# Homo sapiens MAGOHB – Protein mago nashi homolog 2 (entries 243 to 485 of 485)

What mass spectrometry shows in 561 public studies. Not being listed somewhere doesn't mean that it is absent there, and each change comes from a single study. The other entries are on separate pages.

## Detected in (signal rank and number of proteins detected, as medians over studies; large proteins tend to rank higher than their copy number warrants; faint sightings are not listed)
* oral squamous cell carcinoma tissue	rank 870 of 1700 (1 study)
* urothelial cells	rank 1800 of 7500 (1 study)
* BJ-5ta cells	rank 1700 of 6400 (1 study)
* T47D cells	rank 1300 of 3600 (5 studies, 620 to 1600)
* blood neutrophils	rank 1300 of 3800 (3 studies, 720 to 1400)
* honeycomb cyst airway	rank 1300 of 3500 (1 study)
* Expi293F cells	rank 1200 of 3400 (1 study)
* CD8+ T cell clones	rank 1200 of 2800 (1 study)
* colorectal tumor	rank 1200 of 3300 (3 studies, 1100 to 2000)
* circulating osteoprogenitor cells	rank 1200 of 2900 (1 study)
* organotypic epidermis	rank 1800 of 6700 (1 study)
* adipose-derived stem cells	rank 1200 of 3100 (1 study)
* HaCaT cells (Homo sapiens with Human alphaherpesvirus 1)	rank 1700 of 5800 (1 study)
* A-498 cells	rank 1600 of 5300 (2 studies, 1300 to 2000)
* OCI cells	rank 1100 of 2600 (1 study)
* A549 cells (Homo sapiens with Influenza B virus)	rank 1600 of 5300 (1 study)
* cardiac fibroblasts	rank 1300 of 3200 (2 studies, 1200 to 1300)
* renal proximal tubular epithelial cells	rank 1900 of 7500 (1 study)
* pancreatic tumor epithelium	rank 1300 of 3200 (1 study)
* lung adenocarcinoma cells	rank 1900 of 7100 (2 studies, 1700 to 2100)
* epithelial cells	rank 1200 of 2900 (1 study)
* tumor	rank 1800 of 6200 (1 study)
* foreskin fibroblasts	rank 1400 of 3900 (2 studies, 1200 to 1600)
* umbilical vein endothelial cells	rank 1400 of 3600 (2 studies, 1100 to 1600)
* gastric tumor tissue	rank 880 of 1500 (1 study)
* renal proximal tubular epithelial cells (Homo sapiens with BK polyomavirus)	rank 2000 of 7500 (1 study)
* ascending colon	rank 1100 of 2300 (1 study)
* fibroblastic foci	rank 1200 of 2700 (1 study)
* proximal colon	rank 920 of 1600 (1 study)
* QBI-293 cells	rank 1900 of 7000 (1 study)
* AsPC-1 cells	rank 1900 of 6700 (1 study)
* neutrophils	rank 1300 of 3100 (2 studies, 680 to 1900)
* lymphoblastoid cells	rank 1200 of 2700 (1 study)
* monocyte-derived macrophages	rank 1800 of 5800 (3 studies, 1600 to 3900)
* gastric tumor tissue immune cells	rank 960 of 1600 (1 study)
* bladder cancer cell lines	rank 1700 of 4900 (1 study)
* high-grade glioma	rank 1400 of 3500 (2 studies, 1200 to 1700)
* distal colon	rank 960 of 1600 (1 study)
* iPSC-derived macrophages	rank 1800 of 5300 (3 studies, 1400 to 3300)
* esophageal epithelium	rank 1200 of 2500 (1 study)
* podocytes	rank 1300 of 2700 (2 studies, 1100 to 1500)
* H460 cells	rank 1400 of 3000 (1 study)
* NCI-H838 cells	rank 1400 of 3100 (1 study)
* MCF7-TR cells	rank 1400 of 3100 (1 study)
* terminal ileum	rank 990 of 1500 (1 study)
* MRC-5 cells (Homo sapiens with Simian adenovirus Y25 with Severe acute respiratory syndrome coronavirus 2)	rank 2000 of 5900 (1 study)
* SiHa cells	rank 970 of 1400 (1 study)
* prostate	rank 1800 of 4700 (2 studies, 1200 to 2300)
* UPMD2 cells	rank 1400 of 3200 (1 study)
* bone marrow reticulocytes	rank 1100 of 1700 (1 study)
* NCI-H1975 cells	rank 1400 of 3000 (1 study)
* bone marrow mesenchymal stem cells	rank 1700 of 4000 (1 study)
* carotid atherosclerotic plaque	rank 1800 of 4400 (1 study)
* intracellular in epithelial cells (Pseudomonas aeruginosa with Homo sapiens)	rank 1700 of 4200 (1 study)
* oral squamous cell carcinoma	rank 1800 of 4600 (1 study)
* fibroblasts (Homo sapiens with Murine respirovirus)	rank 2400 of 7300 (1 study)
* lung tumor	rank 1600 of 3500 (3 studies, 1300 to 2100)
* bone marrow mesenchymal progenitor cells	rank 1600 of 3500 (1 study)
* kidney tubules	rank 1900 of 5000 (1 study)
* Huh7 cells (Homo sapiens with Severe acute respiratory syndrome coronavirus 2)	rank 1800 of 4200 (1 study)
* colon	rank 1900 of 4300 (3 studies, 1400 to 2000)
* pancreatic tumor	rank 1400 of 2500 (2 studies, 1200 to 1700)
* A549-hACE2 cells	rank 2300 of 6700 (1 study)
* esophagus	rank 1300 of 2100 (1 study)
* lung	rank 1600 of 3100 (3 studies, 1300 to 1700)
* OE19 cells	rank 1600 of 3200 (1 study)
* brain	rank 2100 of 5100 (1 study)
* A549-hACE2 cells (Homo sapiens with Severe acute respiratory syndrome coronavirus 2)	rank 2400 of 6700 (1 study)
* neuroepithelial stem cells	rank 1600 of 3200 (1 study)
* cartilage chondrocytes	rank 1600 of 3100 (1 study)
* primary hepatocytes	rank 2100 of 5400 (2 studies, 1800 to 2500)
* small airway	rank 1500 of 2600 (1 study)
* pancreatic islets	rank 2000 of 4700 (1 study)
* pancreas	rank 1500 of 2600 (3 studies, 1500 to 2300)
* HFFF-TERT fibroblasts (Homo sapiens with Human betaherpesvirus 5)	rank 2500 of 7000 (2 studies, 2100 to 2900)
* spleen	rank 1700 of 3200 (1 study)
* NCI-H929 cells	rank 2800 of 8500 (1 study)
* epithelium overlying fibroblastic foci	rank 1500 of 2500 (1 study)
* skin	rank 1700 of 3200 (2 studies, 1300 to 2200)
* breast	rank 2200 of 5000 (2 studies, 1300 to 3200)
* H1975 cells	rank 1800 of 3000 (1 study)
* sonicate fluid	rank 1700 of 2700 (1 study)
* Tig120 fibroblasts	rank 1900 of 3500 (1 study)
* left ventricle	rank 2600 of 6200 (3 studies, 1100 to 3100)
* uterine fluid	rank 1600 of 2400 (1 study)
* JJN-3 cells	rank 3100 of 8400 (1 study)
* HFF cells infected with parasites (Toxoplasma gondii with Homo sapiens)	rank 2100 of 4000 (1 study)
* liver	rank 2400 of 5100 (7 studies, 1100 to 3100)
* 92-1 cells	rank 1900 of 2900 (1 study)
* UPMM3 cells	rank 2000 of 3200 (1 study)
* sperm	rank 2800 of 6300 (2 studies, 2100 to 3500)
* SaOS-2 cells	rank 3000 of 7000 (1 study)
* urinary bladder	rank 2400 of 4600 (1 study)
* mesenchymal stem cells	rank 2400 of 4500 (2 studies, 980 to 3800)
* synovial membrane	rank 3000 of 7000 (1 study)
* olfactory neuroepithelial cells	rank 2000 of 2900 (1 study)
* interventricular septum	rank 2800 of 5400 (1 study)
* kidney cortex	rank 3000 of 6200 (1 study)
* HBEC3-KT cells	rank 2600 of 4600 (1 study)
* K029A cells	rank 3100 of 6600 (1 study)
* right atrium	rank 2800 of 5200 (2 studies, 2600 to 3100)
* left atrium	rank 2900 of 5300 (1 study)
* bone marrow mesenchymal stromal cells	rank 3100 of 5800 (1 study)
* heart	rank 2800 of 4400 (1 study)
* synovial fibroblasts	rank 3400 of 6000 (1 study)
* prefrontal cortex	rank 4200 of 8500 (1 study)
* OECM-1 cells	rank 3700 of 6700 (1 study)
* DKFZ-BT40 cells	rank 3500 of 5600 (1 study)
* substantia nigra	rank 3500 of 5200 (1 study)
* cultured breast cell line	rank 4100 of 6900 (1 study)
* DKFZ-BT66 cells	rank 3800 of 5700 (1 study)
* pleura	rank 3900 of 5500 (1 study)

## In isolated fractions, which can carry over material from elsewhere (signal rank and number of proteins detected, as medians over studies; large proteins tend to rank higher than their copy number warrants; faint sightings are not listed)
* H1299 cells, nuclear inclusions	rank 74 of 3300 (1 study)
* HEK293 cells, chromatin	rank 160 of 4500 (1 study)
* HEK293F cells, nucleus	rank 170 of 5100 (1 study)
* K562 cells, lysosomal insoluble fraction	rank 250 of 3600 (1 study)
* HEK293 cells, Sarkosyl-soluble fraction	rank 250 of 3300 (1 study)
* SU-DHL-5 cells, chromatin	rank 260 of 3400 (1 study)
* naive pluripotent stem cells, chromatin	rank 340 of 5600 (1 study)
* U2OS cells, microtubule-enriched residue	rank 260 of 2800 (1 study)
* RPE1 cells, chromatin	rank 340 of 4600 (1 study)
* HEK293F cells, sucrose cushion pellet	rank 240 of 2000 (1 study)
* U2OS cells, nucleus	rank 240 of 1600 (1 study)
* MDA-MB-231 cells, nucleus	rank 410 of 4600 (1 study)
* HEK293F cells, cytosol	rank 340 of 2900 (1 study)
* Huh7 cells, polysomes	rank 240 of 1100 (1 study)
* KBM-7 cells, chromatin	rank 420 of 3200 (1 study)
* A549 cells, nucleus	rank 290 of 1500 (1 study)
* COLO 205 cells, culture medium	rank 350 of 2200 (1 study)
* tumoroids, culture medium	rank 220 of 760 (1 study)
* KM12L4a cells, culture medium	rank 420 of 2700 (1 study)
* HCT116 cells, culture medium	rank 430 of 2400 (1 study)
* coronary artery endothelial cells, nucleus	rank 320 of 1200 (1 study)
* HEK293 cells, nucleoplasm	rank 550 of 3400 (1 study)
* LoVo cells, culture medium	rank 450 of 2100 (1 study)
* PC-3 cells, extracellular vesicles	rank 600 of 3600 (1 study)
* MEG-01 cells, secretome	rank 520 of 2300 (1 study)
* pancreatic ductal adenocarcinoma cells, secretome	rank 600 of 3100 (1 study)
* glioblastoma cells, culture medium	rank 540 of 2300 (2 studies, 420 to 660)
* SW480 cells, culture medium	rank 540 of 2200 (1 study)
* HS-5 cells, culture medium	rank 510 of 1900 (1 study)
* apoptotic bodies, extracellular vesicles	rank 560 of 2200 (1 study)
* MDA-MB-231 cells, cytosol	rank 770 of 4200 (1 study)
* fetal cortex cerebroids, cellular CHAPS-soluble fraction	rank 630 of 2700 (1 study)
* HNSCC cell lines, culture medium	rank 660 of 3000 (1 study)
* KG-1a cells, SMA-resistant membranes	rank 630 of 2700 (1 study)
* HT-29 cells, culture medium	rank 580 of 2200 (1 study)
* HEK293F cells, microsomes	rank 750 of 3500 (1 study)
* KE-37 cells, centrosomes	rank 690 of 3000 (1 study)
* RKO cells, culture medium	rank 600 of 2200 (1 study)
* Jurkat cells, extracellular vesicles	rank 860 of 4100 (2 studies, 640 to 1100)
* BEAS-2B cells, cytoplasm	rank 850 of 3800 (1 study)
* fetal cortex cerebroids, insoluble extracellular matrix fraction	rank 690 of 2500 (1 study)
* Caco-2 cells, culture medium	rank 640 of 2200 (1 study)
* HEK293F cells, cytoplasm	rank 1300 of 5700 (1 study)
* fibroblasts, nucleus	rank 1400 of 6600 (1 study)
* HBEC34-KT cells, culture medium	rank 1300 of 5000 (1 study)
* 16HBE14o- cells, microvesicles	rank 1100 of 3800 (1 study)
* fibroblasts, nucleus (Homo sapiens with Murine respirovirus)	rank 1600 of 6600 (1 study)
* glioblastoma cells, mitochondria-associated membranes	rank 1900 of 7500 (1 study)

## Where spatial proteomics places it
* nucleus	Flp-In 293 cells, HEK293 cells, iNeurons

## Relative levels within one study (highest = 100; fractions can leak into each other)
* 2102Ep cells 100, embryonic stem cells 72, foreskin fibroblasts 30
* fractions of trophectoderm stem cells: whole 100
* PANC-1 cells 100, Panc 10.05 cells 64, SW1990 cells 28, HPAC cells 27, down to MIA PaCa-2 cells 19
* NCI-H23 cells culture medium 100, NCI-H1975 cells culture medium 36, NCI-H1437 cells culture medium 30
* fractions of neural stem cells: nucleus 100, whole 20, cytosol 19
* fractions of MDA-MB-231 cells: large extracellular vesicles 100, blebbisomes 40, motile vesicles 32, small extracellular vesicles 24

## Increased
* human 22Rv1 prostate cancer cells vs human RWPE-1 benign prostate epithelial cells | 22Rv1 prostate cancer cells vs benign RWPE-1 cells, both in MEM | 1.5-fold (n=3)
* surgically resected breast tissue from patients with triple-negative breast cancer | triple-negative breast tumor vs matched adjacent non-tumor tissue | 1.5-fold (n=9)
* human HEK293T cells | MG132 vs DMSO in complete medium | 1.7-fold (n=4)
* human HEK293T cells | MG132 vs DMSO in cysteine-free medium | 2.1-fold (n=4)
* hepatic progenitor cells (day 9 of differentiation) derived from human embryonic stem cells | HNF4A DNA-binding domain deletion vs wild type, at day 9 | 2.1-fold (n=4)
* immature hepatocytes (day 16 of differentiation) derived from human embryonic stem cells | HNF4A DNA-binding domain deletion vs wild type, at day 16 | 2-fold (n=4)
* H9 human embryonic stem cells differentiating into induced neurons by NGN2 induction | day 4 vs day 0 of neuronal differentiation | 1.4-fold (n=2)
* H9 human embryonic stem cells differentiating into induced neurons by NGN2 induction | day 6 vs day 0 of neuronal differentiation | 1.3-fold (n=2)
* human induced pluripotent stem cells 201B7 vs human dermal fibroblasts HDF1388 in culture | iPSC 201B7 vs parental dermal fibroblasts | 3.2-fold (n=3)
* infrarenal abdominal aorta tissue from human adults | aneurysm tissue without thrombus vs control aorta | 2.5-fold (n=5)
* human K029A melanoma cells | chronic BRAF-inhibitor resistant vs parental, both DMSO-treated | 1.6-fold (n=3)
* WHO grade I meningioma tumour tissue from patients | formalin-fixed paraffin-embedded vs fresh frozen preservation | 3-fold (n=8)
* chromatin-enriched fraction of human H9 naive pluripotent stem cells | DNMT3L knockout vs wild type | 1.6-fold (n=3)
* formalin-fixed paraffin-embedded pancreas tissue from people | acinar cell carcinoma vs normal | 2-fold (n=9)
* formalin-fixed paraffin-embedded pancreas tissue from people | pancreatoblastoma vs normal | 2.6-fold (n=9)
* formalin-fixed paraffin-embedded pancreas tissue from people | pancreatic ductal adenocarcinoma vs normal | 1.6-fold (n=9)
* human PaTu-8902 pancreatic cancer cells | 5 uM brequinar (7 days) vs DMSO | 1.3-fold (n=3)
* laser-microdissected cells from formalin-fixed prostate tissue of a patient with signet ring cell carcinoma | signet ring carcinoma cells vs non-cancerous epithelial cells | 2-fold (n=3)
* sonicate fluid from arthroplasty components removed at revision surgery from people | periprosthetic joint infection vs non-infectious arthroplasty failure | 1.8-fold (n=24)
* human SW620 colorectal cancer cells | oxaliplatin vs untreated, both with OGT knockdown | 3-fold (n=3)
* human THP-1 cells | Semliki Forest virus infection vs mock | 1.8-fold (n=4)

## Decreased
* primary B cells isolated from human peripheral blood and cultured | EBV infection (14 days) vs uninfected | 1.3-fold (n=3)
* primary B cells isolated from human peripheral blood and cultured | EBV infection (28 days) vs uninfected | 1.3-fold (n=3)
* 10-week cortical organoids differentiated from human induced pluripotent stem cells vs human induced pluripotent stem cells (UCLiOO017-A-1 line) | cortical organoids (IDMA medium) vs undifferentiated iPSCs | 1.7-fold (n=3)
* 10-week cortical organoids differentiated from human induced pluripotent stem cells vs human induced pluripotent stem cells (UCLiOO017-A-1 line) | cortical organoids (BrainPhys medium) vs undifferentiated iPSCs | 2.4-fold (n=3)
* secreted proteins in conditioned medium of cultured human cells | STM METTL3 inhibitor vs DMSO | 1.7-fold (n=4)
* human neocortex-derived neuroepithelial stem cell cultures | 30 days of differentiation vs undifferentiated stem cells | 2.4-fold (n=3)
* human neocortex-derived neuroepithelial stem cell cultures | 60 days of differentiation vs undifferentiated stem cells | 2.8-fold (n=3)
* human neocortex-derived neuroepithelial stem cell cultures | 90 days of differentiation vs undifferentiated stem cells | 3.7-fold (n=3)
* human neocortex-derived neuroepithelial stem cell cultures | 120 days of differentiation vs undifferentiated stem cells | 2.2-fold (n=2)
* human induced pluripotent stem cells undergoing hepatogenic differentiation | day 12 of hepatogenic differentiation vs day 0 undifferentiated | 2.2-fold (n=4)
* human induced pluripotent stem cells undergoing hepatogenic differentiation | day 12 of HC3X differentiation vs day 0 undifferentiated | 2.5-fold (n=4)
* human induced pluripotent stem cells undergoing hepatogenic differentiation | day 20 of HC3X differentiation vs day 0 undifferentiated | 2.4-fold (n=4)
* lysosomes isolated by Lyso-IP from human K562 CRISPRi cells (total lysosomal extract) | MYLIP knockdown vs non-targeting control | 1.4-fold (n=3)
* lysosomes isolated by Lyso-IP from human K562 CRISPRi cells (total lysosomal extract) | ATP6V1E1 knockdown vs non-targeting control | 2.2-fold (n=3)
* monocyte-derived myeloid cells from healthy human blood donors vs monocytes from healthy human blood donors | M1 macrophages vs monocytes | 1.7-fold (n=3)
* monocyte-derived myeloid cells from healthy human blood donors vs monocytes from healthy human blood donors | M2 macrophages vs monocytes | 2-fold (n=3)
* human MCF-7 breast cancer cells FACS-sorted from 3D spheroids | co-culture with neural progenitor cells vs spheroids alone | 1.3-fold (n=4)
* human MCF7 breast cancer cells | long-term estrogen-deprived (LTED) vs parental, both serum-starved and unstimulated | 1.6-fold (n=3)
* human MCF7 breast cancer cells | long-term estrogen-deprived (LTED) cells in their own estrogen-free medium vs parental cells in normal medium | 1.6-fold (n=3)
* human SUM159 breast cancer cells | MZ1-resistant vs parental | 2.4-fold (n=4)
* human WI-38 fibroblast cells | aging vs control | 2.3-fold

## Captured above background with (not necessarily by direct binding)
* anti-FLAG pull-downs from human AC16 cardiomyocytes | FLAG-PLIN5(Δ461-463) pull-down vs FLAG-β-Gal pull-down | quantified only in PLIN5 Δ461-463 IP (n=3)
* GFP pull-downs from chromatin-enriched fractions of human cells | GFP-ELOF1 pull-down vs GFP alone, untreated | 9.5-fold (n=4)
* GFP pull-downs from chromatin-enriched fractions of human cells | GFP-ELOF1 pull-down vs GFP alone, after UV | 9.4-fold (n=4)
* GFP pull-downs from chromatin-enriched fractions of human cells | mutant GFP-ELOF1 pull-down vs GFP alone, untreated | 21-fold (n=4)
* GFP pull-downs from chromatin-enriched fractions of human cells | mutant GFP-ELOF1 pull-down vs GFP alone, after UV | 31-fold (n=4)
* streptavidin pull-downs of biotinylated proteins from human cells with doxycycline-inducible TurboID fusions | RAF1 catalytic domain-TurboID vs GFP-TurboID, both in full medium | 2.3-fold (n=3)
* anti-FLAG pull-downs from human DU145 cells | SpCas9-Flag pull-down vs negative control pull-down | 8.4-fold (n=3)
* anti-HA pull-downs from human HEK293 cells | P44L HA-N-MYC pull-down vs control pull-down | 2-fold (n=2)
* streptavidin pull-downs from human HEK293 cells | EHMT2-BirA*Flag pull-down vs BirA*Flag alone | 6.1-fold (n=3)
* anti-FLAG pull-downs from human HEK-293 cells | full-length MAGOH pull-down vs anti-FLAG control | quantified only in MAGOH full length (n=3)
* pull-downs with recombinant AMP-Rlig1 from lysates of human HEK293 Rlig1-knockout cells vs pull-downs with beads alone from lysates of human HEK293 Rlig1-knockout cells | AMP-Rlig1 pull-down vs bead control, menadione-treated cells | 4.7-fold (n=3)
* pull-downs with recombinant K57A-Rlig1 from lysates of human HEK293 Rlig1-knockout cells vs pull-downs with beads alone from lysates of human HEK293 Rlig1-knockout cells | K57A-Rlig1 pull-down vs bead control, menadione-treated cells | 3.8-fold (n=3)
* anti-GFP co-IPs from human HEK293T cells expressing eGFP-tagged proteins | wild-type eGFP-FUS co-IP vs FLAG-eGFP control co-IP | quantified only in WT FUS (n=3)
* anti-GFP co-IPs from human HEK293T cells expressing eGFP-tagged proteins | P525L eGFP-FUS co-IP vs FLAG-eGFP control co-IP | quantified only in P525L FUS (n=3)
* anti-GFP pull-downs from human HEK293T cells | GFP-PP1-NIPP1 pull-down vs GFP alone | quantified only in GFP-PP1-NIPP1 (n=3)
* anti-FLAG pull-downs from human HEK293T cells expressing dCas9 and a CXCR4-targeting gRNA | MCP-E1A-HSF1-MLLx3 pull-down vs unfused MCP pull-down | 2.5-fold (n=4)
* streptavidin bead pull-downs from lysate of human INA-6 myeloma cells | probe BG138 pull-down vs control beads | 2.1-fold (n=3)
* immunoprecipitates from iPSC-derived human neural stem cells (day 15) | PRPF6 pull-down vs no-antibody control | quantified only in PRPF6 IP (n=4)
* anti-immunoprecipitates from human iPSC-derived striatal neurons | anti-HTT antibody pull-down vs anti-GFP antibody pull-down | 2.4-fold (n=12)
* RIME pull-downs from human OCI-Ly7 lymphoma cells | anti-BCOR pull-down vs rabbit IgG, DMSO-treated cells | 4.5-fold (n=4)
* RIME pull-downs from human OCI-Ly7 lymphoma cells | anti-PCGF6 pull-down vs rabbit IgG, DMSO-treated cells | 2.2-fold (n=4)
* anti-HA pull-downs of the chromatin fraction from human U2OS SPT6-AID cells | HA-RPB3 pull-down vs untagged control pull-down | 3-fold (n=3)

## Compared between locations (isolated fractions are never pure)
* Homo sapiens | embryonal carcinoma cells vs foreskin fibroblasts | 3.4-fold higher (n=3)
* Homo sapiens A549 cells | late vs early endosomes, infected without amphotericin B | 1.5-fold higher (n=3)
* Homo sapiens cultured cells | nucleus vs cytoplasm in mock-infected cells | 7.2-fold higher (n=4)
* Homo sapiens | embryonic stem cells vs foreskin fibroblasts | 2.4-fold higher (n=3)
* Homo sapiens HEK293F cells | nuclear fraction vs cytoplasmic fraction | 10-fold higher (n=4)
* human neural stem cells | nucleus vs whole cell input | 4.4-fold higher (n=4)
* human neural stem cells | nucleus vs cytosol | 5-fold higher (n=4)
* Homo sapiens | stroma vs tumor epithelium | 1.6-fold lower (n=15)
* formalin-fixed paraffin-embedded mid-gestation human fetal brain tissue (14-16 gestational weeks) | spinal cord vs cerebral cortex | 1.8-fold lower (n=6)
* human SW480 colorectal cancer cells | small extracellular vesicles vs cell lysate | 6.9-fold lower (n=3)
* human SW480 colorectal cancer cells | small membrane-bound remnants vs cell lysate | 3.5-fold lower (n=3)
* human SW620 colorectal cancer cells | small membrane-bound remnants vs cell lysate | 4.4-fold lower (n=3)